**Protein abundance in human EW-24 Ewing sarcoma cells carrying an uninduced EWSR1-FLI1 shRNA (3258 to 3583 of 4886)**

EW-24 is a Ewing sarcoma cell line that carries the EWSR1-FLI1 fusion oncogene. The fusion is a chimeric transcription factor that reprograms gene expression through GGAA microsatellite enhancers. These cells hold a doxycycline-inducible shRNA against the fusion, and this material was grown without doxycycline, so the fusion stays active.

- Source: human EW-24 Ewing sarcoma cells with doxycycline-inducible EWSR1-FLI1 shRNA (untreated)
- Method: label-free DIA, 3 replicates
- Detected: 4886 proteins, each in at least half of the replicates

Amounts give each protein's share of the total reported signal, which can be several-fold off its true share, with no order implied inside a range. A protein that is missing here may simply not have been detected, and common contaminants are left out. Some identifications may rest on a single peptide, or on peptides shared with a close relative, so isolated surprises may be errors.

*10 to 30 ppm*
- ABHD12, Lysophosphatidylserine lipase ABHD12
- ABLIM1, Actin-binding LIM protein 1
- ACAD8, Isobutyryl-CoA dehydrogenase, mitochondrial
- ACOT13, Acyl-coenzyme A thioesterase 13
- ADI1, Acireductone dioxygenase
- ADPRH, ADP-ribosylhydrolase ARH1
- AFG2A, ATPase family gene 2 protein homolog A
- AGA, N(4)-(beta-N-acetylglucosaminyl)-L-asparaginase
- AGFG1, Arf-GAP domain and FG repeat-containing protein 1
- AKAP1, A-kinase anchor protein 1, mitochondrial
- AKAP13, A-kinase anchor protein 13
- ALPL, Alkaline phosphatase, tissue-nonspecific isozyme
- AMPD3, AMP deaminase 3
- ANKS1A, Ankyrin repeat and SAM domain-containing protein 1A
- ANPEP, Aminopeptidase N
- AP3S1, AP-3 complex subunit sigma-1
- ARFIP1, Arfaptin-1
- ARID1B, AT-rich interactive domain-containing protein 1B
- ARL2BP, ADP-ribosylation factor-like protein 2-binding protein
- ASF1B, Histone chaperone ASF1B
- ATF7IP, Activating transcription factor 7-interacting protein 1
- ATG7, Ubiquitin-like modifier-activating enzyme ATG7
- ATP5MJ, ATP synthase F(0) complex subunit j, mitochondrial
- ATPAF1, ATP synthase mitochondrial F1 complex assembly factor 1
- ATRX, Transcriptional regulator ATRX
- AVL9, Late secretory pathway protein AVL9 homolog
- BAG5, BAG family molecular chaperone regulator 5
- BLM, RecQ-like DNA helicase BLM
- BPI, Bactericidal permeability-increasing protein
- BUB1B, Mitotic checkpoint serine/threonine-protein kinase BUB1 beta
- C11orf98, Uncharacterized protein C11orf98
- CARHSP1, Calcium-regulated heat-stable protein 1
- CCDC158, Coiled-coil domain-containing protein 158
- CCDC22, Coiled-coil domain-containing protein 22
- CCDC28A, Coiled-coil domain-containing protein 28A
- CCDC88C, Protein Daple
- CCDC9, Coiled-coil domain-containing protein 9
- CCDC97, Coiled-coil domain-containing protein 97
- CCNB1, G2/mitotic-specific cyclin-B1
- CD248, Endosialin
- CD276, CD276 antigen
- CD59, CD59 glycoprotein
- CD63, CD63 antigen
- CDC34, Ubiquitin-conjugating enzyme E2 R1
- CDIPT, CDP-diacylglycerol--inositol 3-phosphatidyltransferase
- CDK13, Cyclin-dependent kinase 13
- CEBPB, CCAAT/enhancer-binding protein beta
- CENPB, Major centromere autoantigen B
- CHD1, Chromodomain-helicase-DNA-binding protein 1
- CHMP1B, Charged multivesicular body protein 1b
- CHMP6, Charged multivesicular body protein 6
- CHP1, Calcineurin B homologous protein 1
- CHPF, Chondroitin sulfate synthase 2
- CISD1, CDGSH iron-sulfur domain-containing protein 1
- CLIC2, Chloride intracellular channel protein 2
- CMSS1, Protein CMSS1
- CNOT11, CCR4-NOT transcription complex subunit 11
- COG1, Conserved oligomeric Golgi complex subunit 1
- CPOX, Oxygen-dependent coproporphyrinogen-III oxidase, mitochondrial
- CROCC, Rootletin
- CTCF, Transcriptional repressor CTCF
- CTTNBP2NL, CTTNBP2 N-terminal-like protein
- CWC22, Pre-mRNA-splicing factor CWC22 homolog
- CYP4F22, Ultra-long-chain fatty acid omega-hydroxylase
- CZIB, CXXC motif containing zinc binding protein
- DAGLB, Diacylglycerol lipase-beta
- DAXX, Death domain-associated protein 6
- DCAKD, Dephospho-CoA kinase domain-containing protein
- DCUN1D1, DCN1-like protein 1
- DDAH1, N(G),N(G)-dimethylarginine dimethylaminohydrolase 1
- DDX49, Probable ATP-dependent RNA helicase DDX49
- DDX60L, Probable ATP-dependent RNA helicase DDX60-like
- DHRS7B, Dehydrogenase/reductase SDR family member 7B
- DLC1, Rho GTPase-activating protein 7
- DLGAP4, Disks large-associated protein 4
- DLGAP5, Disks large-associated protein 5
- DPH5, Diphthine methyl ester synthase
- DUSP3, Dual specificity protein phosphatase 3
- DVL2, Segment polarity protein dishevelled homolog DVL-2
- EBP, 3-beta-hydroxysteroid-Delta(8),Delta(7)-isomerase
- ECD, Protein ecdysoneless homolog
- ECI1, Enoyl-CoA delta isomerase 1, mitochondrial
- EED, Polycomb protein EED
- EGFR, Epidermal growth factor receptor
- EHD3, EH domain-containing protein 3
- ELMOD2, ELMO domain-containing protein 2
- ENY2, Transcription and mRNA export factor ENY2
- EPDR1, Mammalian ependymin-related protein 1
- EPHA2, Ephrin type-A receptor 2
- EPHA4, Ephrin type-A receptor 4
- EPN1, Epsin-1
- ERCC2, General transcription and DNA repair factor IIH helicase subunit XPD
- ERG28, Ergosterol biosynthetic protein 28 homolog
- EXOC5, Exocyst complex component 5
- EXOC6, Exocyst complex component 6
- EXOSC4, Exosome complex component RRP41
- EXOSC5, Exosome complex component RRP46
- EZH2, Histone-lysine N-methyltransferase EZH2
- FAM133B, Protein FAM133B
- FAM76A, Protein FAM76A
- FASTKD2, FAST kinase domain-containing protein 2, mitochondrial
- FBLN1, Fibulin-1
- FKBP9, Peptidyl-prolyl cis-trans isomerase FKBP9
- FMNL3, Formin-like protein 3
- FNTB, Protein farnesyltransferase subunit beta
- FRYL, Protein furry homolog-like
- FTSJ1, tRNA (cytidine(32)/guanosine(34)-2'-O)-methyltransferase
- GALM, Galactose mutarotase
- GAPDHS, Glyceraldehyde-3-phosphate dehydrogenase, testis-specific
- GID8, Glucose-induced degradation protein 8 homolog
- GINS4, DNA replication complex GINS protein SLD5
- GMFB, Glia maturation factor beta
- GMIP, GEM-interacting protein
- GNPAT, Dihydroxyacetone phosphate acyltransferase
- GPN3, GPN-loop GTPase 3
- GSTT1, Glutathione S-transferase theta-1
- GTF2E2, Transcription initiation factor IIE subunit beta
- GTF3C3, General transcription factor 3C polypeptide 3
- GTPBP10, GTP-binding protein 10
- GUK1, Guanylate kinase
- GUSB, Beta-glucuronidase
- HDAC7, Histone deacetylase 7
- HDDC2, 5'-deoxynucleotidase HDDC2
- HEATR6, HEAT repeat-containing protein 6
- HELLS, Lymphoid-specific helicase
- HINT1, Adenosine 5'-monophosphoramidase HINT1
- HMGN5, High mobility group nucleosome-binding domain-containing protein 5
- HS6ST2, Heparan-sulfate 6-O-sulfotransferase 2
- HSP90AA5P, Putative heat shock protein HSP 90-alpha A5
- HSPA13, Heat shock 70 kDa protein 13
- IBA57, Iron-sulfur cluster assembly factor IBA57, mitochondrial
- IFT27, Intraflagellar transport protein 27 homolog
- IGBP1, Immunoglobulin-binding protein 1
- ILK, Scaffold protein ILK
- IMP3, U3 small nucleolar ribonucleoprotein protein IMP3
- INTS14, Integrator complex subunit 14
- ITGA5, Integrin alpha-5
- ITPK1, Inositol-tetrakisphosphate 1-kinase
- KATNB1, Katanin p80 WD40 repeat-containing subunit B1
- KDM2A, Lysine-specific demethylase 2A
- KIF15, Kinesin-like protein KIF15
- KIF21A, Kinesin-like protein KIF21A
- KIF2C, Kinesin-like protein KIF2C
- LCLAT1, Lysocardiolipin acyltransferase 1
- LEO1, RNA polymerase-associated protein LEO1
- LYPLAL1, Lysophospholipase-like protein 1
- MAB21L4, Protein mab-21-like 4
- MACROD1, ADP-ribose glycohydrolase MACROD1
- MAD1L1, Mitotic spindle assembly checkpoint protein MAD1
- MAGED1, Melanoma-associated antigen D1
- MAGT1, Dolichyl-diphosphooligosaccharide--protein glycosyltransferase subunit MAGT1
- MALSU1, Mitochondrial assembly of ribosomal large subunit protein 1
- MAP2K4, Dual specificity mitogen-activated protein kinase kinase 4
- MAP3K21, Mitogen-activated protein kinase kinase kinase 21
- MARCHF5, E3 ubiquitin-protein ligase MARCHF5
- MARK3, MAP/microtubule affinity-regulating kinase 3
- MCAT, Malonyl-CoA-acyl carrier protein transacylase, mitochondrial
- MIPEP, Mitochondrial intermediate peptidase
- MMP14, Matrix metalloproteinase-14
- MMRN2, Multimerin-2
- MOCS3, Adenylyltransferase and sulfurtransferase MOCS3
- MRPL16, Large ribosomal subunit protein uL16m
- MRPL18, Large ribosomal subunit protein uL18m
- MRPL27, Large ribosomal subunit protein bL27m
- MRPL55, Large ribosomal subunit protein mL55
- MRPS15, Small ribosomal subunit protein uS15m
- MRPS25, Small ribosomal subunit protein mS25
- MRPS6, Small ribosomal subunit protein bS6m
- MT-ATP8, ATP synthase F(0) complex subunit 8
- MTRR, Methionine synthase reductase
- MYO1A, Unconventional myosin-Ia
- NAA20, N-alpha-acetyltransferase 20
- NAGA, Alpha-N-acetylgalactosaminidase
- NDUFB3, NADH dehydrogenase [ubiquinone] 1 beta subcomplex subunit 3
- NECTIN2, Nectin-2
- NEDD4, E3 ubiquitin-protein ligase NEDD4
- NEK7, Serine/threonine-protein kinase Nek7
- NEO1, Neogenin
- NEU2, Sialidase-2
- NFYA, Nuclear transcription factor Y subunit alpha
- NGFR, Tumor necrosis factor receptor superfamily member 16
- NHERF1, Na(+)/H(+) exchange regulatory cofactor NHE-RF1
- NIPSNAP3A, Protein NipSnap homolog 3A
- NOP16, Nucleolar protein 16
- NOP53, Ribosome biogenesis protein NOP53
- NT5C3A, Cytosolic 5'-nucleotidase 3A
- NUBP1, Cytosolic Fe-S cluster assembly factor NUBP1
- NXN, Nucleoredoxin
- ODR4, Protein odr-4 homolog
- ORC4, Origin recognition complex subunit 4
- OSBPL3, Oxysterol-binding protein-related protein 3
- PAPSS2, Bifunctional 3'-phosphoadenosine 5'-phosphosulfate synthase 2
- PARVA, Alpha-parvin
- PCLO, Protein piccolo
- PDCD5, Programmed cell death protein 5
- PDE12, 2',5'-phosphodiesterase 12
- PEX11B, Peroxisomal membrane protein 11B
- PFDN2, Prefoldin subunit 2
- PHF5A, PHD finger-like domain-containing protein 5A
- PI4KB, Phosphatidylinositol 4-kinase beta
- PIGS, GPI-anchor transamidase component PIGS
- PLA2G4A, Cytosolic phospholipase A2
- PLCG2, 1-phosphatidylinositol 4,5-bisphosphate phosphodiesterase gamma-2
- PLCH1, 1-phosphatidylinositol 4,5-bisphosphate phosphodiesterase eta-1
- PML, Protein PML
- PNMA2, Paraneoplastic antigen Ma2
- PNO1, RNA-binding protein PNO1
- POLR1E, DNA-directed RNA polymerase I subunit RPA49
- PPAN, Suppressor of SWI4 1 homolog
- PPIL3, Peptidyl-prolyl cis-trans isomerase-like 3
- PPM1A, Protein phosphatase 1A
- PPOX, Protoporphyrinogen oxidase
- PPP1R9B, Neurabin-2
- PPP2CB, Serine/threonine-protein phosphatase 2A catalytic subunit beta isoform
- PPP2R5C, Serine/threonine-protein phosphatase 2A 56 kDa regulatory subunit gamma isoform
- PRAF2, PRA1 family protein 2
- PREPL, Prolyl endopeptidase-like
- PRKACB, cAMP-dependent protein kinase catalytic subunit beta
- PRKRA, Interferon-inducible double-stranded RNA-dependent protein kinase activator A
- PRNP, Major prion protein
- PRPF38B, Pre-mRNA-splicing factor 38B
- PSME3IP1, PSME3-interacting protein
- PSMG1, Proteasome assembly chaperone 1
- PTDSS1, Phosphatidylserine synthase 1
- PTGIS, Prostacyclin synthase
- PTPRB, Receptor-type tyrosine-protein phosphatase beta
- PTPRS, Receptor-type tyrosine-protein phosphatase S
- PXN, Paxillin
- RAB11A, Ras-related protein Rab-11A
- RAB12, Ras-related protein Rab-12
- RALBP1, RalA-binding protein 1
- RAPGEF6, Rap guanine nucleotide exchange factor 6
- RENBP, N-acylglucosamine 2-epimerase
- RFX1, MHC class II regulatory factor RFX1
- RHOC, Rho-related GTP-binding protein RhoC
- RNASEH2A, Ribonuclease H2 subunit A
- RNF123, E3 ubiquitin-protein ligase RNF123
- SAMD1, Sterile alpha motif domain-containing protein 1
- SCAMP1, Secretory carrier-associated membrane protein 1
- SCLY, Selenocysteine lyase
- SCN7A, Sodium channel protein type 7 subunit alpha
- SDE2, Splicing regulator SDE2
- SEC24B, Protein transport protein Sec24B
- SEC62, Translocation protein SEC62
- SELENOM, Selenoprotein M
- SEPTIN3, Neuronal-specific septin-3
- SEPTIN8, Septin-8
- SERINC1, Serine incorporator 1
- SERPINB6, Serpin B6
- SH3D19, SH3 domain-containing protein 19
- SIRT1, NAD-dependent protein deacetylase sirtuin-1
- SLC12A9, Solute carrier family 12 member 9
- SLC25A20, Mitochondrial carnitine/acylcarnitine carrier protein
- SLC2A1, Solute carrier family 2, facilitated glucose transporter member 1
- SLC30A1, Proton-coupled zinc antiporter SLC30A1
- SLC35B2, Adenosine 3'-phospho 5'-phosphosulfate transporter 1
- SLC41A3, Solute carrier family 41 member 3
- SLC7A6, Y+L amino acid transporter 2
- SMAD2, Mothers against decapentaplegic homolog 2
- SMAP2, Stromal membrane-associated protein 2
- SMG1, Serine/threonine-protein kinase SMG1
- SMPD4, Sphingomyelin phosphodiesterase 4
- SMYD3, Histone-lysine N-methyltransferase SMYD3
- SMYD5, Protein-lysine N-trimethyltransferase SMYD5
- SNX12, Sorting nexin-12
- SOD1, Superoxide dismutase [Cu-Zn]
- SPIN1, Spindlin-1
- SREK1, Splicing regulatory glutamine/lysine-rich protein 1
- STING1, Stimulator of interferon genes protein
- STMN2, Stathmin-2
- SUGP1, SURP and G-patch domain-containing protein 1
- SURF1, Surfeit locus protein 1
- SURF6, Surfeit locus protein 6
- SV2A, Synaptic vesicle glycoprotein 2A
- SYNRG, Synergin gamma
- TARS2, Threonine--tRNA ligase, mitochondrial
- TBC1D24, TBC1 domain family member 24
- TBK1, Serine/threonine-protein kinase TBK1
- TEX264, Testis-expressed protein 264
- TEX9, Testis-expressed protein 9
- THUMPD3, tRNA (guanine(6)-N(2))-methyltransferase THUMP3
- TMA16, Translation machinery-associated protein 16
- TMEM11, Transmembrane protein 11, mitochondrial
- TMEM9, Proton-transporting V-type ATPase complex assembly regulator TMEM9
- TMT1B, Thiol S-methyltransferase TMT1B
- TOMM7, Mitochondrial import receptor subunit TOM7 homolog
- TOR1AIP2, Torsin-1A-interacting protein 2
- TPBG, Trophoblast glycoprotein
- TRAPPC5, Trafficking protein particle complex subunit 5
- TRIM23, E3 ubiquitin-protein ligase TRIM23
- TRIM56, E3 ubiquitin-protein ligase TRIM56
- TRIM65, E3 ubiquitin-protein ligase TRIM65
- TRIR, Telomerase RNA component interacting RNase
- TRMT2A, tRNA (uracil-5-)-methyltransferase homolog A
- TTC4, Tetratricopeptide repeat protein 4
- TUSC3, Dolichyl-diphosphooligosaccharide--protein glycosyltransferase subunit TUSC3
- UAP1L1, UDP-N-acetylhexosamine pyrophosphorylase-like protein 1
- UBE2D3, Ubiquitin-conjugating enzyme E2 D3
- UBE2G1, Ubiquitin-conjugating enzyme E2 G1
- UBE2Q1, Ubiquitin-conjugating enzyme E2 Q1
- UBQLN4, Ubiquilin-4
- UCK2, Uridine-cytidine kinase 2
- URB2, Unhealthy ribosome biogenesis protein 2 homolog
- USP28, Ubiquitin carboxyl-terminal hydrolase 28
- USP34, Ubiquitin carboxyl-terminal hydrolase 34
- VAV1, Proto-oncogene vav
- VHL, von Hippel-Lindau disease tumor suppressor
- VKORC1, Vitamin K epoxide reductase complex subunit 1
- VPS25, Vacuolar protein-sorting-associated protein 25
- VPS33B, Vacuolar protein sorting-associated protein 33B
- VPS41, Vacuolar protein sorting-associated protein 41 homolog
- VPS50, Syndetin
- WARS2, Tryptophan--tRNA ligase, mitochondrial
- WASF2, Actin-binding protein WASF2
- WDFY4, WD repeat- and FYVE domain-containing protein 4
- WDR46, WD repeat-containing protein 46
- WDR6, tRNA (34-2'-O)-methyltransferase regulator WDR6
- WDR75, WD repeat-containing protein 75
- WNK1, Serine/threonine-protein kinase WNK1
- WNT5A, Protein Wnt-5a
- YPEL5, Protein yippee-like 5
- YTHDF1, YTH domain-containing family protein 1
- YY1, Transcriptional repressor protein YY1
- ZNF281, Zinc finger protein 281
- ZNF598, E3 ubiquitin-protein ligase ZNF598
- ZNHIT2, Zinc finger HIT domain-containing protein 2